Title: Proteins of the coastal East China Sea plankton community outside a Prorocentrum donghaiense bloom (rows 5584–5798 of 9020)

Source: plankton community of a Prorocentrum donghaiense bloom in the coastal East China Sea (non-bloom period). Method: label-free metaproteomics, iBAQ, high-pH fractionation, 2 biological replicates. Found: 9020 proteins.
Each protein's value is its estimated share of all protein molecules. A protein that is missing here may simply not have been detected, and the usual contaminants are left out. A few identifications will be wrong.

5584. CL33241.Contig2_All (1-149 51 497 hypothetical protein EMIHUDRAFT_237031) from Emiliania huxleyi | 7 ppm
5585. Unigene367891_All (1-681 39 2081 predicted protein) from Phaeodactylum tricornutum | 7 ppm
5586. Unigene162925_All (1-210 23 652 hypothetical protein AURANDRAFT_78109) from Aureococcus anophagefferens | 7 ppm
5587. CL57557.Contig1_All (1-144 3 434 centrin-2) from Saprolegnia diclina | 7 ppm
5588. Unigene7205_All (1-243 52 780 predicted protein) from Ostreococcus lucimarinus | 7 ppm
5589. Unigene126646_All (1-382 134 1279 Porphyromonas-type peptidyl-arginine deiminase) from Helicosporidium sp. ATCC 50920 | 7 ppm
5590. CL6018.Contig1_All | 7 ppm
5591. Unigene142930_All (1-362 68 1153 TIC20 protein) from Prorocentrum minimum | 7 ppm
5592. CL24308.Contig2_All (1-241 81 803 predicted protein) from Thalassiosira pseudonana | 7 ppm
5593. Unigene167150_All (1-148 39 482 hypothetical protein THAOC_09685) from Thalassiosira oceanica | 6.9 ppm
5594. CL31294.Contig4_All (1-296 244 1131 hypothetical protein CHLREDRAFT_173868) from Chlamydomonas reinhardtii | 6.9 ppm
5595. CL42451.Contig3_All (1-670 33 2042 hypothetical protein H310_14998) from Aphanomyces invadans | 6.9 ppm
5596. CL3266.Contig3_All (1-146 94 531 unknown) from Pfiesteria piscicida | 6.9 ppm
5597. CL35293.Contig5_All (1-943 155 2983 PREDICTED: heat shock 70 kDa protein 15-like) from Phoenix dactylifera | 6.9 ppm
5598. Unigene25041_All (1-173 47 565 ADP-ribosylation factor-like protein 3) from Oxyrrhis marina | 6.9 ppm
5599. Unigene159964_All (1-125 53 427 peptide-methionine (R)-S-oxide reductase) from Galdieria sulphuraria | 6.9 ppm
5600. Unigene140663_All (1-172 279 794 Aryl sulfotransferase) from Ectocarpus siliculosus | 6.9 ppm
5601. psbU (1-102 2 307 Photosystem II 12 kDa extrinsic protein, chloroplastic) from Griffithsia japonica | 6.9 ppm
5602. Unigene6698_All from Pyruvate dehydrogenase | 6.9 ppm
5603. CL99.Contig5_All (1-395 37 1221 acyl-CoA dehydrogenase protein 1) from Pfiesteria piscicida | 6.9 ppm
5604. CL54341.Contig2_All (1-285 533 1387 hypothetical protein AURANDRAFT_70874) from Aureococcus anophagefferens | 6.9 ppm
5605. CL66421.Contig2_All (1-224 627 1298 predicted protein) from Thalassiosira pseudonana | 6.9 ppm
5606. Unigene80542_All (1-497 83 1573 hypothetical protein JCGZ_11837) from Jatropha curcas | 6.9 ppm
5607. CL7625.Contig2_All (1-313 122 1060 hypothetical protein GUITHDRAFT_121404) from Guillardia theta | 6.9 ppm
5608. Unigene239989_All | 6.9 ppm
5609. Unigene69842_All (1-189 72 638 hypothetical protein AURANDRAFT_70049) from Aureococcus anophagefferens | 6.9 ppm
5610. Unigene161642_All (1-362 225 1310 hypothetical protein THAOC_32445) from Thalassiosira oceanica | 6.9 ppm
5611. Unigene104837_All (1-296 288 1175 predicted protein, partial) from Micromonas sp. RCC299 | 6.9 ppm
5612. Unigene134407_All (1-918 84 2837 hypothetical protein SDRG_01346) from Saprolegnia diclina | 6.9 ppm
5613. Unigene188236_All (1-121 28 390 RL28, ribosomal protein 28 60S large ribosomal subunit) from Thalassiosira pseudonana | 6.9 ppm
5614. Unigene115069_All (1-173 2 520 predicted protein) from Thalassiosira pseudonana | 6.9 ppm
5615. CL18035.Contig3_All (1-179 61 597 60S ribosome subunit biogenesis protein NIP7-like protein) from Auxenochlorella protothecoides | 6.9 ppm
5616. Unigene194183_All (1-68 10 213 hypothetical protein THAOC_13235) from Thalassiosira oceanica | 6.9 ppm
5617. CL77.Contig5_All (1-397 368 1558 PREDICTED: glycylpeptide N-tetradecanoyltransferase 1-like) from Oryza brachyantha | 6.9 ppm
5618. CL54879.Contig2_All | 6.9 ppm
5619. Unigene178793_All (1-391 198 1370 predicted protein) from Thalassiosira pseudonana | 6.9 ppm
5620. Unigene118222_All (1-134 867 1268 clanfamilymetacaspase-like cysteine peptidase) from Prorocentrum minimum | 6.9 ppm
5621. Unigene158746_All (1-206 236 853 hypothetical protein EMIHUDRAFT_116207) from Emiliania huxleyi | 6.8 ppm
5622. Unigene6984_All (1-180 126 665 conserved unknown protein) from Ectocarpus siliculosus | 6.8 ppm
5623. Unigene510261_All | 6.8 ppm
5624. CL4635.Contig1_All (1-459 25 1401 hypothetical protein THAOC_16090, partial) from Thalassiosira oceanica | 6.8 ppm
5625. Unigene502505_All (1-125 21 395 40S ribosomal protein S24-2) from Medicago truncatula | 6.8 ppm
5626. Unigene188624_All | 6.8 ppm
5627. CL16185.Contig2_All (1-294 213 1094 hypothetical protein Esi_0131_0074) from Ectocarpus siliculosus | 6.8 ppm
5628. CL34484.Contig3_All (1-814 840 3281 hypothetical protein EMIHUDRAFT_467620) from Emiliania huxleyi | 6.8 ppm
5629. CL12551.Contig2_All (1-141 80 502 glutathione S-transferase 3) from Pfiesteria piscicida | 6.8 ppm
5630. CL29861.Contig1_All (1-366 115 1212 hypothetical protein THAOC_13316, partial) from Thalassiosira oceanica | 6.8 ppm
5631. Unigene100065_All (1-102 73 378 histone-like protein) from Noctiluca scintillans | 6.8 ppm
5632. CL866.Contig39_All (1-781 102 2444 elongation factor 2) from Amphidinium carterae | 6.8 ppm
5633. CL63925.Contig1_All (1-825 124 2598 dimethylglycine dehydrogenase) from Saprolegnia diclina | 6.8 ppm
5634. Unigene107780_All (1-213 7 645 hypothetical protein PRUPE_ppa011506mg) from Prunus persica | 6.8 ppm
5635. Unigene423046_All (1-506 48 1565 vacuolar ATPase) from Thalassiosira pseudonana | 6.8 ppm
5636. CL5110.Contig5_All (1-146 1 438 60S ribosomal protein L21) from Populus trichocarpa | 6.8 ppm
5637. CL33819.Contig1_All (1-259 271 1047 hypothetical protein EMIHUDRAFT_68908) from Emiliania huxleyi | 6.8 ppm
5638. Unigene76469_All (1-486 34 1491 lipoamide dehydrogenase) from Phaeodactylum tricornutum | 6.8 ppm
5639. CL16528.Contig1_All (1-409 113 1339 predicted protein) from Micromonas pusilla | 6.8 ppm
5640. Unigene23762_All (1-231 233 925 conserved unknown protein) from Ectocarpus siliculosus | 6.8 ppm
5641. CL9300.Contig2_All (1-509 18 1544 hypothetical protein EMIHUDRAFT_74740) from Emiliania huxleyi | 6.8 ppm
5642. Unigene20632_All (1-599 85 1881 V-type proton ATPase catalytic subunit A) from Saprolegnia diclina | 6.8 ppm
5643. Unigene13292_All (1-243 107 835 hypothetical protein THAOC_20006) from Thalassiosira oceanica | 6.8 ppm
5644. CL11126.Contig6_All (1-224 281 952 unknown) from Prorocentrum minimum | 6.8 ppm
5645. Unigene85011_All (1-174 189 710 predicted protein) from Phaeodactylum tricornutum | 6.8 ppm
5646. CL12401.Contig8_All (1-407 213 1433 dynamin-related GTPase) from Chlamydomonas reinhardtii | 6.8 ppm
5647. CL66758.Contig4_All (1-196 2 589 hypothetical protein EMIHUDRAFT_108051) from Emiliania huxleyi | 6.8 ppm
5648. Unigene616288_All (1-115 18 362 small nuclear ribonucleoprotein Sm D1) from Phytophthora parasitica | 6.8 ppm
5649. CL34377.Contig1_All (1-303 67 975 putative dimethyladenosine transferase) from Phytophthora sojae | 6.8 ppm
5650. Unigene125518_All (1-412 67 1302 elongation factor 1) from Nannochloropsis gaditana | 6.8 ppm
5651. Unigene181454_All (1-155 286 750 hypothetical protein EMIHUDRAFT_459805) from Emiliania huxleyi | 6.8 ppm
5652. CL36482.Contig1_All (1-360 192 1271 hypothetical protein GUITHDRAFT_99063) from Guillardia theta | 6.8 ppm
5653. CL12096.Contig2_All (1-521 177 1739 hypothetical protein CHLNCDRAFT_138368) from Chlorella variabilis | 6.7 ppm
5654. CL31321.Contig1_All (1-236 3 710 hypothetical protein GUITHDRAFT_154188) from Guillardia theta | 6.7 ppm
5655. Unigene117112_All (1-653 57 2015 hypothetical protein THAOC_29236) from Thalassiosira oceanica | 6.7 ppm
5656. Unigene27666_All (1-253 48 806 PREDICTED: uncharacterized protein LOC101782862) from Setaria italica | 6.7 ppm
5657. Unigene158989_All (1-416 449 1696 hypothetical protein THAOC_20249) from Thalassiosira oceanica | 6.7 ppm
5658. Unigene168379_All_2 | 6.7 ppm
5659. Unigene162457_All (1-178 155 688 hypothetical protein AURANDRAFT_21408) from Aureococcus anophagefferens | 6.7 ppm
5660. Unigene185401_All (1-145 1 435 cAMP-dependent protein kinase) from Karlodinium veneficum | 6.7 ppm
5661. CL3246.Contig5_All (1-243 94 822 hypothetical protein CHLNCDRAFT_26444) from Chlorella variabilis | 6.7 ppm
5662. Unigene514623_All (1-143 16 444 40S ribosomal protein S16e) from Galdieria sulphuraria | 6.7 ppm
5663. Unigene20574_All (1-742 53 2278 hypothetical protein GUITHDRAFT_84453) from Guillardia theta | 6.7 ppm
5664. CL841.Contig1_All (1-240 95 814 riboflavin synthase subunit alpha, putative) from Phytophthora infestans | 6.7 ppm
5665. CL65421.Contig3_All (1-712 29 2164 formaldehyde dehydrogenase/S-formylglutathione hydrolase) from Micromonas pusilla | 6.7 ppm
5666. Unigene78895_All (1-478 279 1712 hypothetical protein EMIHUDRAFT_210706) from Emiliania huxleyi | 6.7 ppm
5667. Unigene122777_All (1-160 292 771 dipeptidyl anminopeptidase) from Nannochloropsis gaditana | 6.7 ppm
5668. Unigene54421_All | 6.7 ppm
5669. CL29538.Contig1_All | 6.7 ppm
5670. CL105.Contig4_All (1-251 41 793 PREDICTED: 40S ribosomal protein S2-4-like) from Glycine max | 6.7 ppm
5671. CL46751.Contig2_All | 6.7 ppm
5672. Unigene148635_All (1-196 175 762 carbohydrate-binding protein, putative) from Phytophthora infestans | 6.7 ppm
5673. CL10378.Contig2_All (1-522 208 1773 hypothetical protein EMIHUDRAFT_429118) from Emiliania huxleyi | 6.7 ppm
5674. Unigene63251_All (1-206 52 669 hypothetical protein CHLNCDRAFT_134317) from Chlorella variabilis | 6.7 ppm
5675. Unigene61732_All (1-536 408 2015 unnamed protein product) from Chondrus crispus | 6.7 ppm
5676. Unigene168958_All (1-208 64 687 heat shock protein 90) from Amphidinium carterae | 6.7 ppm
5677. CL11680.Contig3_All (1-663 8 1996 polyketide synthase) from Nannochloropsis gaditana | 6.7 ppm
5678. Unigene24081_All (1-441 3 1325 hypothetical protein PHYSODRAFT_557759) from Phytophthora sojae | 6.7 ppm
5679. Unigene144606_All (1-284 5 856 PREDICTED: WEB family protein At5g16730, chloroplastic-like) from Brassica rapa | 6.7 ppm
5680. CL45094.Contig2_All (1-492 98 1573 hypothetical protein THAOC_07575) from Thalassiosira oceanica | 6.7 ppm
5681. At1g17745 (1-142 5 430 D-3-phosphoglycerate dehydrogenase, chloroplastic) from Arabidopsis thaliana | 6.6 ppm
5682. CL52751.Contig1_All (1-183 57 605 hypothetical protein THAOC_04086) from Thalassiosira oceanica | 6.6 ppm
5683. Unigene356659_All (1-265 72 866 60S ribosomal protein L7a) from Zea mays | 6.6 ppm
5684. Unigene46283_All (1-372 277 1392 expressed protein) from Aureococcus anophagefferens | 6.6 ppm
5685. Unigene102239_All (1-189 92 658 protein disulfide-isomerase domain) from Aphanomyces astaci | 6.6 ppm
5686. CL14975.Contig2_All (1-607 111 1931 hypothetical protein EMIHUDRAFT_422478) from Emiliania huxleyi | 6.6 ppm
5687. CL56151.Contig1_All (1-357 158 1228 hypothetical protein AURANDRAFT_70668) from Aureococcus anophagefferens | 6.6 ppm
5688. Unigene420675_All (1-158 3 476 hypothetical protein THAOC_10442) from Thalassiosira oceanica | 6.6 ppm
5689. Unigene168972_All_1 | 6.6 ppm
5690. Unigene42184_All (1-189 549 1115 hypothetical protein EMIHUDRAFT_112694) from Emiliania huxleyi | 6.6 ppm
5691. Unigene121565_All (1-244 211 942 hypothetical protein EMIHUDRAFT_75451) from Emiliania huxleyi | 6.6 ppm
5692. Unigene118694_All (1-210 85 714 hypothetical protein AURANDRAFT_78109) from Aureococcus anophagefferens | 6.6 ppm
5693. Unigene62317_All (1-184 73 624 hypothetical protein AURANDRAFT_38219) from Aureococcus anophagefferens | 6.6 ppm
5694. Unigene25524_All (1-506 114 1631 hypothetical protein AURANDRAFT_28648) from Aureococcus anophagefferens | 6.6 ppm
5695. CL47588.Contig2_All (1-538 150 1763 PREDICTED: signal recognition particle 68 kDa protein-like) from Cucumis sativus | 6.6 ppm
5696. CL45944.Contig1_All | 6.6 ppm
5697. Unigene289855_All | 6.6 ppm
5698. Unigene119965_All (1-252 48 803 methionine sulfoxide reductase) from Emiliania huxleyi | 6.6 ppm
5699. Unigene99396_All (1-150 3 452 PREDICTED: 40S ribosomal protein S8) from Glycine max | 6.6 ppm
5700. Unigene58833_All (1-90 7 276 predicted protein) from Thalassiosira pseudonana | 6.6 ppm
5701. Unigene103998_All (1-223 269 937 hypothetical protein PPTG_13218) from Phytophthora parasitica | 6.6 ppm
5702. Unigene63596_All (1-323 649 1617 predicted protein) from Phaeodactylum tricornutum | 6.6 ppm
5703. CL68814.Contig8_All (1-486 87 1544 mitochondrial ATP synthase F1 beta subunit-like protein 1) from Karlodinium veneficum | 6.6 ppm
5704. CL52038.Contig2_All (1-279 184 1020 short-chain alcohol dehydrogenase with NAD or NADP as acceptor) from Phaeodactylum tricornutum | 6.6 ppm
5705. CL67797.Contig2_All (1-109 43 369 Ribosomal protein L30, component of cytosolic 80S ribosome and 60S large subunit) from Ostreococcus lucimarinus | 6.6 ppm
5706. CL68715.Contig2_All (1-394 86 1267 hypothetical protein EMIHUDRAFT_436273) from Emiliania huxleyi | 6.6 ppm
5707. CL1702.Contig5_All (1-530 105 1694 t-complex protein 1 subunit epsilon) from Nannochloropsis gaditana | 6.6 ppm
5708. CL43739.Contig1_All (1-585 979 2733 hypothetical protein SELMODRAFT_108705) from Selaginella moellendorffii | 6.5 ppm
5709. CL53665.Contig2_All (1-313 161 1099 hypothetical protein AURANDRAFT_60907) from Aureococcus anophagefferens | 6.5 ppm
5710. CL35724.Contig2_All (1-373 172 1290 PREDICTED: COP9 signalosome complex subunit 4-like) from Solanum tuberosum | 6.5 ppm
5711. Unigene464389_All (1-313 11 949 PREDICTED: eukaryotic translation initiation factor 3 subunit H) from Solanum lycopersicum | 6.5 ppm
5712. CL32764.Contig2_All (1-586 534 2291 hypothetical protein GUITHDRAFT_99661) from Guillardia theta | 6.5 ppm
5713. Unigene72009_All (1-375 52 1176 hypothetical protein THAOC_31221) from Thalassiosira oceanica | 6.5 ppm
5714. Unigene108479_All | 6.5 ppm
5715. Unigene12111_All (1-329 122 1108 PREDICTED: pyruvate dehydrogenase E1 component subunit alpha, mitochondrial-like) from Nicotiana tomentosiformis | 6.5 ppm
5716. CL3032.Contig4_All (1-554 86 1747 choline dehydrogenase) from Phytophthora parasitica | 6.5 ppm
5717. Unigene22796_All (1-600 294 2093 predicted protein) from Chlamydomonas reinhardtii | 6.5 ppm
5718. CL37789.Contig3_All (1-707 83 2203 vacuolar protein sorting-associated protein, putative) from Phytophthora infestans | 6.5 ppm
5719. CL15339.Contig2_All (1-288 71 934 hypothetical protein F442_20806) from Phytophthora parasitica | 6.5 ppm
5720. RFC3 (1-353 111 1169 Replication factor C subunit 3) from Oryza sativa | 6.5 ppm
5721. CL48603.Contig2_All (1-170 9 518 peptidyl-prolyl cis-trans isomerase) from Thalassiosira pseudonana | 6.5 ppm
5722. Unigene447953_All (1-379 217 1353 conserved unknown protein) from Ectocarpus siliculosus | 6.5 ppm
5723. Unigene17855_All (1-92 92 367 histone-like protein) from Noctiluca scintillans | 6.5 ppm
5724. CL192.Contig2_All (1-505 52 1566 predicted protein) from Thalassiosira pseudonana | 6.5 ppm
5725. CL16061.Contig3_All (1-361 248 1330 hypothetical protein F442_03638) from Phytophthora parasitica | 6.5 ppm
5726. CL61528.Contig3_All (1-465 491 1885 hypothetical protein THAOC_20249) from Thalassiosira oceanica | 6.5 ppm
5727. Unigene82175_All (1-310 143 1072 tetrahydrofolate dehydrogenase) from Pfiesteria piscicida | 6.5 ppm
5728. CL27829.Contig1_All (1-274 753 1574 hypothetical protein THAOC_13314) from Thalassiosira oceanica | 6.5 ppm
5729. CL7059.Contig4_All (1-196 730 1317 hypothetical protein GUITHDRAFT_102072) from Guillardia theta | 6.5 ppm
5730. CL51743.Contig2_All (1-184 41 592 predicted protein) from Physcomitrella patens | 6.5 ppm
5731. CL51991.Contig3_All | 6.5 ppm
5732. Unigene466514_All | 6.5 ppm
5733. Unigene40981_All (1-656 12 1979 unnamed protein product) from Blastocystis hominis | 6.5 ppm
5734. CL14215.Contig1_All (1-164 3 494 hypothetical protein HAN_1g57) from Hemiselmis andersenii | 6.5 ppm
5735. CL58145.Contig2_All (1-250 246 995 ribulose-phosphate 3-epimerase) from Ectocarpus siliculosus | 6.5 ppm
5736. Unigene84994_All (1-582 176 1921 viral A-type inclusion protein) from Bathycoccus prasinos | 6.5 ppm
5737. Unigene178072_All (1-212 39 674 light-harvesting protein) from Nannochloropsis gaditana | 6.4 ppm
5738. Unigene145435_All (1-196 25 612 hypothetical protein VOLCADRAFT_121427) from Volvox carteri | 6.4 ppm
5739. CL7322.Contig1_All (1-588 350 2113 light-harvesting protein, partial) from Symbiodinium sp. C3 | 6.4 ppm
5740. Unigene157607_All (1-204 116 727 predicted protein) from Thalassiosira pseudonana | 6.4 ppm
5741. CL39550.Contig1_All (1-70 204 413 hypothetical protein EMIHUDRAFT_436615) from Emiliania huxleyi | 6.4 ppm
5742. Unigene178880_All (1-355 68 1132 predicted protein) from Micromonas sp. RCC299 | 6.4 ppm
5743. CL3009.Contig6_All (1-152 2 457 manganese superoxide dismutase) from Symbiodinium sp. C15 | 6.4 ppm
5744. CL64774.Contig2_All (1-281 9 851 hypothetical protein VOLCADRAFT_79385) from Volvox carteri | 6.4 ppm
5745. Unigene467367_All (1-365 58 1152 hypothetical protein GUITHDRAFT_161422) from Guillardia theta | 6.4 ppm
5746. Unigene27354_All (1-247 2 742 conserved unknown protein) from Ectocarpus siliculosus | 6.4 ppm
5747. CL273.Contig3_All (1-332 202 1197 hypothetical protein THAOC_20061) from Thalassiosira oceanica | 6.4 ppm
5748. CL67814.Contig16_All (1-420 3 1262 translation elongation factor-like protein) from Heterocapsa rotundata | 6.4 ppm
5749. CL12598.Contig2_All (1-573 78 1796 hypothetical protein PHYSODRAFT_557322) from Phytophthora sojae | 6.4 ppm
5750. CL5209.Contig1_All (1-1130 125 3514 hypothetical protein SELMODRAFT_153639) from Selaginella moellendorffii | 6.4 ppm
5751. Unigene65743_All (1-158 2 475 hypothetical protein EMIHUDRAFT_197656) from Emiliania huxleyi | 6.4 ppm
5752. CL67870.Contig4_All (1-440 127 1446 ap-4 complex subunit mu) from Nannochloropsis gaditana | 6.4 ppm
5753. CL58878.Contig2_All (1-116 1 348 ER luminal binding protein precursor) from Phaeodactylum tricornutum | 6.4 ppm
5754. CL13390.Contig2_All (DEAD-box ATP-dependent RNA helicase 46) from Arabidopsis thaliana | 6.4 ppm
5755. Unigene49501_All (1-212 66 701 predicted protein) from Hordeum vulgare | 6.4 ppm
5756. CL6413.Contig1_All (1-379 88 1224 hypothetical protein GUITHDRAFT_96472) from Guillardia theta | 6.4 ppm
5757. CL10863.Contig2_All (1-373 575 1693 hypothetical protein EMIHUDRAFT_109526) from Emiliania huxleyi | 6.4 ppm
5758. CL49374.Contig5_All (1-582 121 1866 hypothetical protein GUITHDRAFT_84730) from Guillardia theta | 6.4 ppm
5759. CL57900.Contig2_All (1-205 45 659 hypothetical protein THAOC_08587) from Thalassiosira oceanica | 6.4 ppm
5760. Unigene126706_All (1-200 66 665 hypothetical protein VOLCADRAFT_120326) from Volvox carteri | 6.4 ppm
5761. CL25352.Contig1_All (1-318 142 1095 predicted protein) from Thalassiosira pseudonana | 6.4 ppm
5762. CL21373.Contig2_All (1-214 27 668 glutathione peroxidase) from Micromonas pusilla | 6.4 ppm
5763. Unigene193595_All | 6.4 ppm
5764. Unigene65167_All (1-270 343 1152 hypothetical protein GUITHDRAFT_159119) from Guillardia theta | 6.4 ppm
5765. Unigene281791_All (1-214 35 676 conserved hypothetical protein) from Pfiesteria piscicida | 6.3 ppm
5766. Unigene45286_All (1-298 66 959 hypothetical protein PHYSODRAFT_481470) from Phytophthora sojae | 6.3 ppm
5767. CL39234.Contig1_All | 6.3 ppm
5768. CL25599.Contig3_All from Arabidopsis thaliana | 6.3 ppm
5769. Unigene160704_All (1-800 83 2482 proton pump, proton transport) from Phytophthora sojae | 6.3 ppm
5770. CL41080.Contig1_All (1-324 25 996 conserved hypothetical protein) from Phytophthora infestans | 6.3 ppm
5771. CL5474.Contig10_All_1 | 6.3 ppm
5772. Unigene21186_All (1-126 135 512 ribosomal protein S12, component of cytosolic 80S ribosome and 40S small subunit) from Chlamydomonas reinhardtii | 6.3 ppm
5773. CL3362.Contig3_All (1-150 44 493 hypothetical protein CHLREDRAFT_141595) from Chlamydomonas reinhardtii | 6.3 ppm
5774. Unigene81358_All (1-170 44 553 conserved unknown protein) from Ectocarpus siliculosus | 6.3 ppm
5775. Unigene401387_All | 6.3 ppm
5776. Unigene23350_All (1-211 682 1314 hypothetical protein AURANDRAFT_67878) from Aureococcus anophagefferens | 6.3 ppm
5777. Unigene20787_All (1-660 36 2015 polyketide synthase) from Emiliania huxleyi | 6.3 ppm
5778. Unigene83_All (1-282 16 861 light-harvesting protein, partial) from Symbiodinium sp. C3 | 6.3 ppm
5779. Unigene185881_All (1-198 45 638 beta-hydroxyacyl-ACP dehydratase) from Ectocarpus siliculosus | 6.3 ppm
5780. Unigene180933_All (1-290 111 980 hypothetical protein AMTR_s00001p00269200) from Amborella trichopoda | 6.3 ppm
5781. CL68721.Contig4_All (1-1081 24 3266 atp-citrate synthase) from Nannochloropsis gaditana | 6.3 ppm
5782. Unigene121456_All (1-156 139 606 co-chaperone hsc20) from Nannochloropsis gaditana | 6.3 ppm
5783. CL5144.Contig2_All (1-248 32 775 hypothetical protein THAOC_04469) from Thalassiosira oceanica | 6.3 ppm
5784. Unigene40081_All (1-100 71 370 hypothetical protein CHLNCDRAFT_30572) from Chlorella variabilis | 6.3 ppm
5785. Unigene40142_All | 6.3 ppm
5786. CL58141.Contig2_All (1-188 33 596 hypothetical protein THAOC_31530) from Thalassiosira oceanica | 6.3 ppm
5787. Unigene102300_All (1-290 184 1053 hypothetical protein F441_18056) from Phytophthora parasitica | 6.3 ppm
5788. Unigene156513_All (1-210 3 632 vacuolar H+-ATPase V1 sector, subunit B) from Emiliania huxleyi | 6.3 ppm
5789. Unigene23190_All (1-278 388 1221 hypothetical protein VOLCADRAFT_62482) from Volvox carteri | 6.3 ppm
5790. Unigene160247_All (1-556 95 1762 hypothetical protein PRUPE_ppa002686mg) from Prunus persica | 6.3 ppm
5791. Unigene9129_All (1-150 61 510 predicted protein) from Physcomitrella patens | 6.3 ppm
5792. Unigene145441_All (1-298 27 920 Target SNARE coiled-coil domain) from Ostreococcus tauri | 6.2 ppm
5793. CL53157.Contig1_All (1-271 186 998 NAD(P)-binding domain protein) from Nannochloropsis gaditana | 6.2 ppm
5794. CL21444.Contig3_All (1-405 243 1457 hypothetical protein AURANDRAFT_58883) from Aureococcus anophagefferens | 6.2 ppm
5795. CL3508.Contig1_All (1-299 111 1007 hypothetical protein THAOC_11791) from Thalassiosira oceanica | 6.2 ppm
5796. CL22077.Contig2_All (1-1174 143 3664 hypothetical protein EMIHUDRAFT_462265) from Emiliania huxleyi | 6.2 ppm
5797. CL43551.Contig4_All (1-586 1410 3167 hypothetical protein EMIHUDRAFT_441403) from Emiliania huxleyi | 6.2 ppm
5798. Unigene518737_All | 6.2 ppm